LOC100912618 Ubiquitin-conjugating enzyme E2 variant 1-like in Rattus norvegicus

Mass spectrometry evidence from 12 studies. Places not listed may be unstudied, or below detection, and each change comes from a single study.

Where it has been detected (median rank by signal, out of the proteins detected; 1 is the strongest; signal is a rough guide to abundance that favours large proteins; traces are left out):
PC12 cells  #660 of 3600 (1 study)
spermatids  #780 of 4200 (1 study)
Sertoli cells  #840 of 4400 (1 study)
spermatocytes  #880 of 4300 (1 study)
thymus  #990 of 3800 (1 study)
periodontal ligament  #420 of 600 (1 study)
colon  #860 of 1800 (1 study)
cardiomyocytes  #1600 of 5500 (1 study)
oligodendrocyte precursor cells  #1300 of 3400 (1 study)
liver  #1700 of 3900 (2 studies, 1600 to 1800)
heart left ventricle  #1600 of 3400 (1 study)
primitive heart tube  #2500 of 7100 (1 study)
heart primordium  #2600 of 7200 (1 study)

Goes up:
3 days of differentiation vs undifferentiated myoblasts, in membrane-enriched fraction of rat L6 myoblast cell line differentiated into myotubes: 1.3-fold (n=3)
7-day myotubes vs undifferentiated myoblasts, in membrane-enriched fraction of rat L6 myoblast cell line differentiated into myotubes: 1.6-fold (n=3)